Arabidopsis thaliana FUC95A (Alpha-L-fucosidase 2)

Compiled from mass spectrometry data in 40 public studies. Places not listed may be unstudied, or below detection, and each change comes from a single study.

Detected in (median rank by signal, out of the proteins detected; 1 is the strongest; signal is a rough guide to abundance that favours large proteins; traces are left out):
- seed — no. 380 of 1400 (3 studies, 270 to 540)
- dry seed — no. 730 of 2800 (1 study)
- shoot — no. 1300 of 6000 (3 studies, 1200 to 1700)
- root — no. 1800 of 6600 (5 studies, 760 to 3100)
- seedling — no. 1800 of 4800 (14 studies, middle half 1300 to 2300)
- leaf — no. 1600 of 3700 (3 studies, 340 to 2500)
- leaf epidermis — no. 1800 of 3700 (1 study)
- leaf epidermis (Arabidopsis thaliana with Fusarium graminearum) — no. 2100 of 3600 (1 study)
- whole plant — no. 2600 of 4600 (5 studies, 1400 to 2800)

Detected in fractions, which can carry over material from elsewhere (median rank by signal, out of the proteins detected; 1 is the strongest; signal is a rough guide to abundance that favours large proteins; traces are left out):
- leaf, cell wall — no. 130 of 2300 (1 study)
- leaf apoplast, apoplastic fluid — no. 110 of 1400 (2 studies, 42 to 170)
- leaf apoplast, apoplastic fluid (Arabidopsis thaliana with Albugo candida) — no. 140 of 2000 (1 study)
- leaf, apoplastic fluid — no. 170 of 1300 (1 study)
- leaf apoplast, apoplastic fluid (Arabidopsis thaliana with Albugo laibachii) — no. 230 of 2000 (1 study)
- rosette, apoplast — no. 170 of 820 (1 study)
- hypocotyl, cytosol — no. 320 of 2900 (1 study)
- seed, monosomes — no. 1100 of 6300 (1 study)
- seed, polysomes — no. 1100 of 5300 (1 study)

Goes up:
- phosphate vs phosphate-starved — Arabidopsis thaliana suspension cell cultures — 3.5× (n=4)
- phosphate vs phosphite — Arabidopsis thaliana suspension cell cultures — 5.6× (n=4)
- cold acclimation vs non-acclimated — apoplastic cell wall-associated proteins extracted with CaCl2 from rosettes of Arabidopsis thaliana accession Col-0 — 1.6× (n=4)
- Cvi-0 vs Col-0, imbibed seeds, monosomal fraction — seeds of Arabidopsis thaliana accession Cvi-0 vs seeds of Arabidopsis thaliana accession Col-0 — 2.1× (n=3)
- 150 mM NaCl for 2 days vs untreated, in Col-0 — seedlings of Arabidopsis thaliana Col-0 — 1.6× (n=3)

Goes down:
- 48 h vs 26 h after imbibition — seeds of Arabidopsis thaliana Col-0 — 2.6× (n=3)
- 96 h white light vs 0 h (etiolated) — whole seedlings of Arabidopsis thaliana Col-0 grown 3 days in the dark — 1.8× (n=3)
- carbon starvation vs control with carbon, in atg5 knockout — Arabidopsis thaliana plants — 8.6× (n=4)
- nitrogen starvation vs control with nitrogen, in atg7 knockout — Arabidopsis thaliana plants — 1.7× (n=4)
- carbon starvation vs control with carbon, in atg8 nine-gene mutant — Arabidopsis thaliana plants — quantified only in atg8 control (n=4)

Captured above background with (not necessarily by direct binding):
- AtGRP7 RNA bait pull-down vs empty beads — AtGRP7 RNA-bait pull-downs from nuclear protein extract of Arabidopsis thaliana seedlings vs empty-bead pull-downs from nuclear protein extract of Arabidopsis thaliana seedlings — 2.5× (n=4)